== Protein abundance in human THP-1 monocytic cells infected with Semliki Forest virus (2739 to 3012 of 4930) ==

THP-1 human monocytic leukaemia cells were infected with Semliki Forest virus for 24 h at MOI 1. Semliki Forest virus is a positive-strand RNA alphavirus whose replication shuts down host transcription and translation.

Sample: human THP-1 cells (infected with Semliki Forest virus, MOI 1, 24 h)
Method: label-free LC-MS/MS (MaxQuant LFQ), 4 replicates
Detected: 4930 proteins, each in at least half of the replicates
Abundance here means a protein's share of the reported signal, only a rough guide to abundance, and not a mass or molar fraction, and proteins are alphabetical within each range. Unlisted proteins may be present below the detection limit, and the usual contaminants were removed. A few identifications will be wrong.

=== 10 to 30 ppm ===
Alanyl-tRNA editing protein Aarsd1 (AARSD1) [Q9BTE6]
Protein AATF (AATF) [Q9NY61]
ATP-binding cassette sub-family B member 10, mitochondrial (ABCB10) [Q9NRK6]
sn-1-specific diacylglycerol lipase ABHD11 (ABHD11) [Q8NFV4]
Acyl-coenzyme A thioesterase 13 (ACOT13) [Q9NPJ3]
Beta-actin-like protein 2 (ACTBL2) [Q562R1]
Disintegrin and metalloproteinase domain-containing protein 10 (ADAM10) [O14672]
1-acyl-sn-glycerol-3-phosphate acyltransferase epsilon (AGPAT5) [Q9NUQ2]
Adenylate kinase 4, mitochondrial (AK4) [P27144]
A-kinase anchor protein 17A (AKAP17A) [Q02040]
Cytosolic 10-formyltetrahydrofolate dehydrogenase (ALDH1L1) [O75891]
Methylmalonate-semialdehyde/malonate-semialdehyde dehydrogenase [acylating], mitochondrial (ALDH6A1) [Q02252]
Dolichyl-phosphate beta-glucosyltransferase (ALG5) [Q9Y673]
Anaphase-promoting complex subunit 1 (ANAPC1) [Q9H1A4]
AP-2 complex subunit sigma (AP2S1) [P53680]
E3 ubiquitin-protein ligase ARIH1 (ARIH1) [Q9Y4X5]
cAMP-regulated phosphoprotein 19 (ARPP19) [P56211]
Beta-arrestin-2 (ARRB2) [P32121]
Aspartyl/asparaginyl beta-hydroxylase (ASPH) [Q12797]
Autophagy protein 5 (ATG5) [Q9H1Y0]
BAG family molecular chaperone regulator 3 (BAG3) [O95817]
2-oxoisovalerate dehydrogenase subunit beta, mitochondrial (BCKDHB) [P21953]
Bcl-2-like protein 13 (BCL2L13) [Q9BXK5]
Protein bicaudal D homolog 2 (BICD2) [Q8TD16]
RecQ-like DNA helicase BLM (BLM) [P54132]
Biorientation of chromosomes in cell division protein 1-like 1 (BOD1L1) [Q8NFC6]
Bromodomain-containing protein 3 (BRD3) [Q15059]
Bromodomain-containing protein 7 (BRD7) [Q9NPI1]
Mitochondrial protein C2orf69 (C2orf69) [Q8N8R5]
Calcium/calmodulin-dependent protein kinase type 1 (CAMK1) [Q14012]
Probable cysteine--tRNA ligase, mitochondrial (CARS2) [Q9HA77]
Caspase-3 (CASP3) [P42574]
Caspase-4 (CASP4) [P49662]
Caspase-8 (CASP8) [Q14790]
Coiled-coil domain-containing protein 43 (CCDC43) [Q96MW1]
Cyclin-A2 (CCNA2) [P20248]
G2/mitotic-specific cyclin-B1 (CCNB1) [P14635]
Cyclin-T1 (CCNT1) [O60563]
CD2 antigen cytoplasmic tail-binding protein 2 (CD2BP2) [O95400]
Cadherin-13 (CDH13) [P55290]
Centrosomal protein 43 (CEP43) [O95684]
Ceramide transfer protein (CERT1) [Q9Y5P4]
Cyclic GMP-AMP synthase (CGAS) [Q8N884]
Chromatin assembly factor 1 subunit A (CHAF1A) [Q13111]
Chromodomain-helicase-DNA-binding protein 8 (CHD8) [Q9HCK8]
Chromatin target of PRMT1 protein (CHTOP) [Q9Y3Y2]
CLIP-associating protein 1 (CLASP1) [Q7Z460]
Dual specificity protein kinase CLK3 (CLK3) [P49761]
UMP-CMP kinase 2, mitochondrial (CMPK2) [Q5EBM0]
Cytochrome c oxidase assembly factor 7 (COA7) [Q96BR5]
Conserved oligomeric Golgi complex subunit 2 (COG2) [Q14746]
Conserved oligomeric Golgi complex subunit 3 (COG3) [Q96JB2]
Collagen alpha-1(I) chain (COL1A1) [P02452]
COMM domain-containing protein 9 (COMMD9) [Q9P000]
COP9 signalosome complex subunit 7b (COPS7B) [Q9H9Q2]
COP9 signalosome complex subunit 8 (COPS8) [Q99627]
Atypical kinase COQ8A, mitochondrial (COQ8A) [Q8NI60]
Cytochrome c oxidase subunit 7A2-like, mitochondrial (COX7A2L) [O14548]
Copine-2 (CPNE2) [Q96FN4]
Copine-8 (CPNE8) [Q86YQ8]
Oxygen-dependent coproporphyrinogen-III oxidase, mitochondrial (CPOX) [P36551]
Cleavage and polyadenylation specificity factor subunit 4 (CPSF4) [O95639]
Cysteine-rich protein 2 (CRIP2) [P52943]
Adapter molecule crk (CRK) [P46108]
Cleavage stimulation factor subunit 2 tau variant (CSTF2T) [Q9H0L4]
Lysosomal protective protein (CTSA) [P10619]
Spliceosome-associated protein CWC15 homolog (CWC15) [Q9P013]
Cytochrome b5 (CYB5A) [P00167]
Cytochrome b-245 light chain (CYBA) [P13498]
Cytochrome b-245 chaperone 1 (CYBC1) [Q9BQA9]
Probable ATP-dependent RNA helicase DDX47 (DDX47) [Q9H0S4]
Dehydrogenase/reductase SDR family member 4 (DHRS4) [Q9BTZ2]
Dehydrogenase/reductase SDR family member 9 (DHRS9) [Q9BPW9]
ATP-dependent DNA/RNA helicase DHX36 (DHX36) [Q9H2U1]
Dynein axonemal assembly factor 5 (DNAAF5) [Q86Y56]
Diphthine methyl ester synthase (DPH5) [Q9H2P9]
Dipeptidyl peptidase 9 (DPP9) [Q86TI2]
E3 ubiquitin-protein ligase DTX3L (DTX3L) [Q8TDB6]
Dual specificity protein phosphatase 12 (DUSP12) [Q9UNI6]
Histone-lysine N-methyltransferase EHMT2 (EHMT2) [Q96KQ7]
Eukaryotic translation initiation factor 4E type 2 (EIF4E2) [O60573]
Elongator complex protein 3 (ELP3) [Q9H9T3]
Embigin (EMB) [Q6PCB8]
ER membrane protein complex subunit 2 (EMC2) [Q15006]
Endoplasmic reticulum membrane protein complex subunit 7 (EMC7) [Q9NPA0]
ER membrane protein complex subunit 8 (EMC8) [O43402]
EMILIN-2 (EMILIN2) [Q9BXX0]
Echinoderm microtubule-associated protein-like 4 (EML4) [Q9HC35]
Histone acetyltransferase p300 (EP300) [Q09472]
3'-5' exoribonuclease 1 (ERI1) [Q8IV48]
ERI1 exoribonuclease 3 (ERI3) [O43414]
Exocyst complex component 7 (EXOC7) [Q9UPT5]
Exosome complex component RRP43 (EXOSC8) [Q96B26]
FAS-associated death domain protein (FADD) [Q13158]
Oxaloacetate tautomerase FAHD2A, mitochondrial (FAHD2A/FAHD2B) [Q96GK7]
Protein FAM136A (FAM136A) [Q96C01]
Protein FAM210A (FAM210A) [Q96ND0]
F-box only protein 22 (FBXO22) [Q8NEZ5]
Tyrosine-protein kinase Fes/Fps (FES) [P07332]
FAD synthase (FLAD1) [Q8NFF5]
Friend leukemia integration 1 transcription factor (FLI1) [Q01543]
Large ribosomal subunit protein mL64 (GADD45GIP1) [Q8TAE8]
Polypeptide N-acetylgalactosaminyltransferase 1 (GALNT1) [Q10472]
Grancalcin (GCA) [P28676]
Glutaredoxin-1 (GLRX) [P35754]
Guanine nucleotide-binding protein subunit alpha-13 (GNA13) [Q14344]
Golgin subfamily A member 8Q (GOLGA8Q/GOLGA8R/GOLGA8N/…) [H3BV12]
Golgi-associated PDZ and coiled-coil motif-containing protein (GOPC) [Q9HD26]
Golgi SNAP receptor complex member 1 (GOSR1) [O95249]
Glycogen synthase kinase-3 alpha (GSK3A) [P49840]
General transcription factor 3C polypeptide 2 (GTF3C2) [Q8WUA4]
Guanylate kinase (GUK1) [Q16774]
Factor VII-activating protease (HABP2) [Q14520]
Histidine--tRNA ligase, mitochondrial (HARS2) [P49590]
E3 ubiquitin-protein ligase HECTD1 (HECTD1) [Q9ULT8]
Signal peptide peptidase (HM13) [Q8TCT9]
High mobility group nucleosome-binding domain-containing protein 5 (HMGN5) [P82970]
Heme oxygenase 1 (HMOX1) [P09601]
Protein Hook homolog 3 (HOOK3) [Q86VS8]
Huntingtin-interacting protein K (HYPK) [Q9NX55]
Insulin-like growth factor 2 mRNA-binding protein 1 (IGF2BP1) [Q9NZI8]
Insulin-like growth factor-binding protein 2 (IGFBP2) [P18065]
U3 small nucleolar ribonucleoprotein protein IMP4 (IMP4) [Q96G21]
Interferon regulatory factor 2-binding protein 1 (IRF2BP1) [Q8IU81]
Pre-mRNA-splicing factor ISY1 homolog (ISY1) [Q9ULR0]
E3 ubiquitin-protein ligase Itchy homolog (ITCH) [Q96J02]
Kelch-like ECH-associated protein 1 (KEAP1) [Q14145]
Uncharacterized protein KIAA2013 (KIAA2013) [Q8IYS2]
La-related protein 4B (LARP4B) [Q92615]
Protein LTV1 homolog (LTV1) [Q96GA3]
Leucine zipper protein 1 (LUZP1) [Q86V48]
Complex III assembly factor LYRM7 (LYRM7) [Q5U5X0]
Enoyl-[acyl-carrier-protein] reductase, mitochondrial (MECR) [Q9BV79]
Myocyte-specific enhancer factor 2C (MEF2C) [Q06413]
RNA N(6)-adenosine-methyltransferase METTL16 (METTL16) [Q86W50]
Methylated-DNA--protein-cysteine methyltransferase (MGMT) [P16455]
Mixed lineage kinase domain-like protein (MLKL) [Q8NB16]
Large ribosomal subunit protein uL30m (MRPL30) [Q8TCC3]
Large ribosomal subunit protein bL33m (MRPL33) [O75394]
Large ribosomal subunit protein mL63 (MRPL57) [Q9BQC6]
Small ribosomal subunit protein uS14m (MRPS14) [O60783]
Small ribosomal subunit protein uS15m (MRPS15) [P82914]
Small ribosomal subunit protein uS3m (MRPS24) [Q96EL2]
Small ribosomal subunit protein mS26 (MRPS26) [Q9BYN8]
Small ribosomal subunit protein bS1m (MRPS28) [Q9Y2Q9]
Small ribosomal subunit protein bS6m (MRPS6) [P82932]
DNA mismatch repair protein Msh3 (MSH3) [P20585]
Unconventional myosin-Ie (MYO1E) [Q12965]
Unconventional myosin-Va (MYO5A) [Q9Y4I1]
Baculoviral IAP repeat-containing protein 1 (NAIP) [Q13075]
NBAS subunit of NRZ tethering complex (NBAS) [A2RRP1]
Neural cell adhesion molecule 2 (NCAM2) [O15394]
Neutral cholesterol ester hydrolase 1 (NCEH1) [Q6PIU2]
Nuclear receptor corepressor 1 (NCOR1) [O75376]
NADH dehydrogenase [ubiquinone] 1 alpha subcomplex assembly factor 4 (NDUFAF4) [Q9P032]
NADH dehydrogenase [ubiquinone] 1 beta subcomplex subunit 1 (NDUFB1) [O75438]
NADH dehydrogenase [ubiquinone] 1 beta subcomplex subunit 8, mitochondrial (NDUFB8) [O95169]
Adaptin ear-binding coat-associated protein 2 (NECAP2) [Q9NVZ3]
Negative elongation factor E (NELFE) [P18615]
Merlin (NF2) [P35240]
Neuroguidin (NGDN) [Q8NEJ9]
Deaminated glutathione amidase (NIT1) [Q86X76]
Nucleoplasmin-3 (NPM3) [O75607]
Glucocorticoid receptor (NR3C1) [P04150]
Nuclear receptor-binding protein (NRBP1) [Q9UHY1]
Ribosome biogenesis protein NSA2 homolog (NSA2) [O95478]
Protein FAN (NSMAF) [Q92636]
28S rRNA (cytosine-C(5))-methyltransferase (NSUN5) [Q96P11]
Cytosolic 5'-nucleotidase 3A (NT5C3A) [Q9H0P0]
Cytosolic Fe-S cluster assembly factor NUBP1 (NUBP1) [P53384]
Tudor-interacting repair regulator protein (NUDT16L1) [Q9BRJ7]
Acyl-coenzyme A diphosphatase NUDT19 (NUDT19) [A8MXV4]
Nucleoporin p58/p45 (NUP58) [Q9BVL2]
Nuclear valosin-containing protein-like (NVL) [O15381]
Mitochondrial inner membrane protein OXA1L (OXA1L) [Q15070]
4'-phosphopantetheine phosphatase (PANK4) [Q9NVE7]
Bifunctional 3'-phosphoadenosine 5'-phosphosulfate synthase 2 (PAPSS2) [O95340]
Protein mono-ADP-ribosyltransferase PARP14 (PARP14) [Q460N5]
Protein PAT1 homolog 1 (PATL1) [Q86TB9]
Protein PAXX (PAXX) [Q9BUH6]
Propionyl-CoA carboxylase beta chain, mitochondrial (PCCB) [P05166]
3-phosphoinositide-dependent protein kinase 1 (PDPK1/PDPK2P) [O15530]
Peroxisomal membrane protein 11B (PEX11B) [O96011]
Geranylgeranyl transferase type-1 subunit beta (PGGT1B) [P53609]
Phosphoglucomutase-1 (PGM1) [P36871]
Phosphorylated adapter RNA export protein (PHAX) [Q9H814]
Phosphatidylinositol 3-kinase catalytic subunit type 3 (PIK3C3) [Q8NEB9]
1-phosphatidylinositol 4,5-bisphosphate phosphodiesterase beta-2 (PLCB2) [Q00722]
Bifunctional polynucleotide phosphatase/kinase (PNKP) [Q96T60]
DNA polymerase alpha subunit B (POLA2) [Q14181]
DNA-directed RNA polymerase II subunit RPB11-a (POLR2J/POLR2J3/POLR2J2) [P52435]
Nuclear envelope pore membrane protein POM 121 (POM121) [Q96HA1]
Protein phosphatase 1 regulatory subunit 12A (PPP1R12A) [O14974]
Protein phosphatase 1 regulatory subunit 14B (PPP1R14B) [Q96C90]
Protein regulator of cytokinesis 1 (PRC1) [O43663]
5'-AMP-activated protein kinase subunit gamma-1 (PRKAG1) [P54619]
Pre-mRNA-processing factor 39 (PRPF39) [Q86UA1]
26S proteasome non-ATPase regulatory subunit 5 (PSMD5) [Q16401]
Prostaglandin E synthase 2 (PTGES2) [Q9H7Z7]
Tyrosine-protein phosphatase non-receptor type 23 (PTPN23) [Q9H3S7]
Putative peptidyl-tRNA hydrolase PTRHD1 (PTRHD1) [Q6GMV3]
Pseudouridine-5'-phosphatase (PUDP) [Q08623]
Ras-related protein Rab-5A (RAB5A) [P20339]
Ras-related protein Rab-5B (RAB5B) [P61020]
UV excision repair protein RAD23 homolog B (RAD23B) [P54727]
Ras-related protein Rap-2c (RAP2C) [Q9Y3L5]
E3 ubiquitin-protein ligase RBBP6 (RBBP6) [Q7Z6E9]
RNA-binding protein 10 (RBM10) [P98175]
RNA-binding protein 42 (RBM42) [Q9BTD8]
Recombining binding protein suppressor of hairless (RBPJ) [Q06330]
RNA 3'-terminal phosphate cyclase-like protein (RCL1) [Q9Y2P8]
Retinol dehydrogenase 11 (RDH11) [Q8TC12]
Regulator of G-protein signaling 10 (RGS10) [O43665]
Rho-related GTP-binding protein RhoC (RHOC) [P08134]
Serine/threonine-protein kinase RIO2 (RIOK2) [Q9BVS4]
2-5A-dependent ribonuclease (RNASEL) [Q05823]
E3 ubiquitin-protein ligase RNF126 (RNF126) [Q9BV68]
Rho-associated protein kinase 1 (ROCK1) [Q13464]
Ribose-5-phosphate isomerase (RPIA) [P49247]
RRP15-like protein (RRP15) [Q9Y3B9]
SAP30-binding protein (SAP30BP) [Q9UHR5]
Secretory carrier-associated membrane protein 1 (SCAMP1) [O15126]
Succinate dehydrogenase cytochrome b560 subunit, mitochondrial (SDHC) [Q99643]
Sideroflexin-4 (SFXN4) [Q6P4A7]
SHC SH2 domain-binding protein 1 (SHCBP1) [Q8NEM2]
Neutral amino acid transporter A (SLC1A4) [P43007]
Mitochondrial carnitine/acylcarnitine carrier protein (SLC25A20) [O43772]
Mothers against decapentaplegic homolog 2 (SMAD2/SMAD3) [Q15796]
Mothers against decapentaplegic homolog 4 (SMAD4) [Q13485]
SWI/SNF-related matrix-associated actin-dependent regulator of chromatin subfamily A containing DEAD/H box 1 (SMARCAD1) [Q9H4L7]
Beta-1-syntrophin (SNTB1) [Q13884]
Transcription factor Sp1 (SP1) [P08047]
SLIT-ROBO Rho GTPase-activating protein 2 (SRGAP2) [O75044]
Double-stranded RNA-binding protein Staufen homolog 1 (STAU1) [O95793]
Striatin (STRN) [O43815]
Syntaxin-12 (STX12) [Q86Y82]
Syntaxin-17 (STX17) [P56962]
Transforming acidic coiled-coil-containing protein 1 (TACC1) [O75410]
Antigen peptide transporter 1 (TAP1) [Q03518]
Protein TASOR (TASOR) [Q9UK61]
TBC1 domain family member 10B (TBC1D10B) [Q4KMP7]
TBC1 domain family member 9B (TBC1D9B) [Q66K14]
Serine/threonine-protein kinase TBK1 (TBK1) [Q9UHD2]
Thymocyte nuclear protein 1 (THYN1) [Q9P016]
Mitochondrial import inner membrane translocase subunit Tim8 B (TIMM8B) [Q9Y5J9]
Transducin-like enhancer protein 1 (TLE1) [Q04724]
Transmembrane 9 superfamily member 4 (TM9SF4) [Q92544]
Transmembrane emp24 domain-containing protein 3 (TMED3) [Q9Y3Q3]
Transmembrane emp24 domain-containing protein 4 (TMED4) [Q7Z7H5]
Transmembrane protein 126A (TMEM126A) [Q9H061]
TNF receptor-associated factor 2 (TRAF2) [Q12933]
Trafficking protein particle complex subunit 12 (TRAPPC12) [Q8WVT3]
Trafficking protein particle complex subunit 3 (TRAPPC3) [O43617]
tRNA (guanine(26)-N(2))-dimethyltransferase (TRMT1) [Q9NXH9]
E3 ubiquitin-protein ligase TTC3 (TTC3) [P53804]
Tetratricopeptide repeat protein 9C (TTC9C) [Q8N5M4]
Ubiquitin-protein ligase E3A (UBE3A) [Q05086]
Ubiquitin conjugation factor E4 A (UBE4A) [Q14139]
Regulator of nonsense transcripts 2 (UPF2) [Q9HAU5]
Ubiquitin carboxyl-terminal hydrolase 24 (USP24) [Q9UPU5]
rRNA-processing protein UTP23 homolog (UTP23) [Q9BRU9]
Vacuolar protein sorting-associated protein 28 homolog (VPS28) [Q9UK41]
WASH complex subunit 2A (WASHC2A/WASHC2C) [Q641Q2]
pre-mRNA 3' end processing protein WDR33 (WDR33) [Q9C0J8]
Protein Wiz (WIZ) [O95785]
Tyrosine-protein kinase Yes (YES1) [P07947]
ATP-dependent zinc metalloprotease YME1L1 (YME1L1) [Q96TA2]
3'-5' RNA helicase YTHDC2 (YTHDC2) [Q9H6S0]
Zinc finger CCCH domain-containing protein 13 (ZC3H13) [Q5T200]
Zinc finger CCCH domain-containing protein 15 (ZC3H15) [Q8WU90]
Zinc finger CCCH-type antiviral protein 1-like (ZC3HAV1L) [Q96H79]
Zinc finger CCHC domain-containing protein 3 (ZCCHC3) [Q9NUD5]
Cytoplasmic 60S subunit biogenesis factor ZNF622 (ZNF622) [Q969S3]
Zinc finger protein 787 (ZNF787) [Q6DD87]